DNAJC3 – DnaJ homolog subfamily C member 3, Bos taurus [Q27968]

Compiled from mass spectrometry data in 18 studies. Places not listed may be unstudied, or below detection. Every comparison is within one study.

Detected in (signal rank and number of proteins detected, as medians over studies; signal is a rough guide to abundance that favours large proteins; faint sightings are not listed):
cottage cheese (microbial community with Bos taurus) [#120 of 700 (1 study)]
milk (Bos mutus with Bos taurus) [#99 of 410 (1 study)]
milk [#120 of 410 (2 studies, 120 to 130)]
Brie cheese (microbial community with Bos taurus) [#300 of 1400 (1 study)]
8-12 cell embryo [#340 of 1600 (1 study)]
yogurt (microbial community with Bos taurus) [#220 of 580 (1 study)]
kefir (microbial community with Bos taurus) [#200 of 390 (1 study)]
embryo [#480 of 1700 (1 study)]
sour cream (microbial community with Bos taurus) [#230 of 400 (1 study)]
4-6 cell embryo [#500 of 1600 (1 study)]
myoblasts [#910 of 4800 (1 study)]
milk somatic cells [#510 of 1500 (1 study)]
oocytes [#420 of 840 (1 study)]
anterior pituitary [#900 of 3800 (1 study)]
blastocyst [#850 of 2200 (2 studies, 780 to 910)]
arcuate nucleus [#1400 of 4300 (1 study)]
testis [#1500 of 4400 (1 study)]
kidney [#1800 of 5200 (1 study)]
cumulus cells [#1200 of 2100 (1 study)]
submandibular gland [#1500 of 3100 (1 study)]
rumen epithelium [#1600 of 3000 (1 study)]
MDBK cells [#1800 of 3100 (1 study)]
MDBK cells (Bos taurus with Caprine alphaherpesvirus 1) [#1800 of 3100 (1 study)]
granulosa cells [#2100 of 4100 (1 study)]

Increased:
heat inactivation after EV depletion vs no heat inactivation — small extracellular vesicles isolated by ultracentrifugation from foetal bovine serum — 2x (n=3)

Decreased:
blastocyst vs 8-12 cell stage — pools of 4 in vivo-developed embryos from Holstein donor cows — 4.3x (n=4)